Title: Leukotriene A-4 hydrolase (Lta4h) in Rattus norvegicus [P30349]

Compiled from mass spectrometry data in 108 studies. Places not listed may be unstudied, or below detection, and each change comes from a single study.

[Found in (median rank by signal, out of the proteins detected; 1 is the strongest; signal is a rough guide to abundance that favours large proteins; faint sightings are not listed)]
NR8383 cells | #120 of 3700 (2 studies, 100 to 150)
NR8383 macrophages | #82 of 1300 (1 study)
thymus | #170 of 3800 (1 study)
neurointermediate lobe of pituitary | #270 of 7400 (2 studies, 260 to 270)
colon | #220 of 1800 (1 study)
lung | #410 of 5100 (3 studies, 190 to 500)
lateral septum | #360 of 3800 (1 study)
bronchoalveolar lavage fluid | #130 of 470 (1 study)
skin | #180 of 780 (1 study)
INS-1E cells | #620 of 6300 (2 studies, 220 to 1000)
RCS cells | #460 of 3400 (1 study)
PC12 cells | #470 of 3600 (3 studies, 150 to 1200)
bone marrow mesenchymal stromal cells | #710 of 7300 (1 study)
primitive heart tube | #710 of 7100 (1 study)
INS-1 832/13 cells | #510 of 3200 (1 study)
heart primordium | #770 of 7200 (1 study)
cardiomyocytes | #560 of 3500 (4 studies, 280 to 1700)
medial amygdala | #640 of 4500 (1 study)
ependymal cells | #320 of 1100 (1 study)
astrocytes | #590 of 3700 (1 study)
cochlea | #450 of 2000 (1 study)
medial prefrontal cortex | #670 of 4500 (1 study)
spermatocytes | #670 of 4300 (1 study)
trigeminal ganglion | #710 of 4800 (1 study)
spleen | #530 of 2600 (1 study)
cerebellar white matter | #730 of 4900 (1 study)
left atrium | #780 of 5600 (1 study)
cardiac fibroblasts | #560 of 2800 (1 study)
right atrium | #800 of 5700 (1 study)
Sertoli cells | #700 of 4400 (1 study)
spermatids | #700 of 4200 (1 study)
cultured neuronal cells | #960 of 6300 (1 study)
hippocampus | #810 of 4200 (10 studies, middle half 700 to 1000)
frontal cortex | #960 of 5800 (2 studies, 660 to 1300)
cardiomyocyte-neuron co-culture | #630 of 2500 (1 study)
right ventricle | #930 of 5300 (1 study)
spinal cord | #1000 of 5500 (4 studies, 420 to 1200)
left ventricle | #990 of 5400 (1 study)
prostate | #890 of 3900 (1 study)
nucleus accumbens | #1100 of 5900 (2 studies, 460 to 1800)
submandibular gland | #1000 of 4700 (1 study)
cerebrospinal fluid | #460 of 990 (1 study)
retina | #400 of 690 (1 study)
cerebellum molecular layer | #1100 of 5100 (1 study)
C6 cells | #510 of 1100 (2 studies, 400 to 620)
neocortex | #910 of 3300 (1 study)
INS-1 cells | #1100 of 5000 (1 study)
kidney | #1000 of 4000 (6 studies, 890 to 1100)
primary hepatocytes | #760 of 2200 (1 study)
testis | #910 of 3000 (4 studies, 760 to 980)
glomerulus | #1300 of 6200 (1 study)
heart left ventricle | #970 of 3300 (4 studies, 440 to 1400)
kidney tubules | #1300 of 5900 (1 study)
liver | #950 of 3000 (14 studies, middle half 700 to 1000)
heart ventricle | #830 of 2100 (1 study)
skeletal muscle | #920 of 2600 (2 studies, 860 to 970)
heart | #1200 of 4100 (10 studies, middle half 930 to 1300)
oligodendrocyte precursor cells | #1100 of 3400 (1 study)
brain | #1100 of 3200 (9 studies, middle half 1100 to 1200)
urine | #900 of 1900 (1 study)
plantaris muscle | #710 of 1100 (1 study)
cerebral cortex | #1300 of 3900 (1 study)
muscle | #830 of 1400 (1 study)
visual cortex | #1000 of 1900 (1 study)
cortical neurons | #1300 of 3300 (2 studies, 1200 to 1400)
spinal dorsal horn | #980 of 1700 (1 study)
ovary | #1300 of 2400 (1 study)
atrial cardiomyocytes | #3000 of 4400 (1 study)

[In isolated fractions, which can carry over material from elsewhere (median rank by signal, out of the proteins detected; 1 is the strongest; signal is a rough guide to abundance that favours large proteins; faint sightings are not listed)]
NR8383 macrophages, culture medium | #56 of 540 (1 study)
NR8383 cells, culture medium | #71 of 450 (1 study)
liver, microsomes | #290 of 5400 (1 study)
neonatal ventricular myocytes, culture medium | #140 of 620 (1 study)
INS-1E cells, cytoplasm | #460 of 6800 (1 study)
PC12 cells, culture medium | #250 of 1900 (1 study)
prefrontal cortex, cytosol | #210 of 1200 (2 studies)
prefrontal cortex, synaptosol | #230 of 850 (1 study)
cultured neuronal cells, culture medium | #610 of 2900 (1 study)
frontal cortex, synaptosomes | #1000 of 6700 (1 study)
L6 myoblasts, membranes | #1300 of 6200 (1 study)

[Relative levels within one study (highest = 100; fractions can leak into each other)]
lung 100, spleen 81, testis 46, kidney 40, down to heart 22
lung 100, testis 54, kidney 54, skeletal muscle 43
fractions of INS-1E cells: cytoplasm 100, whole 32, nucleus 1, membranes 1

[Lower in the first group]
bile acid diet (1% w/w, 10 days) vs control diet, in colonic epithelial cells isolated from male Wistar Munich rats: 1.4x (n=5)
doxorubicin vs saline, in hearts of young Sprague-Dawley rats, males and females pooled: 2.5x (n=6)

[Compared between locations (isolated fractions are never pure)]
C6 glioma cells vs astrocytes, in Rattus norvegicus: quantified only in C6 glioma (n=11)
defect callus with scaffold vs contralateral bone, non-diabetic rats, 21 days, in femoral bone tissue of rats: 1.8x lower (n=4)
defect callus with scaffold vs contralateral bone, diabetic rats, 21 days, in femoral bone tissue of rats: 2.5x lower (n=4)
cytoplasm vs total lysate, in Rattus norvegicus INS-1E cells: 2.4x higher (n=3)
membrane fraction vs total lysate, in Rattus norvegicus INS-1E cells: 62x lower (n=3)
nucleus vs total lysate, in Rattus norvegicus INS-1E cells: 47x lower (n=3)
kidney vs lung, in Rattus norvegicus: 2.3x lower (n=8, technical repeats)
lung vs kidney, in Rattus norvegicus: 1.7x higher (n=4)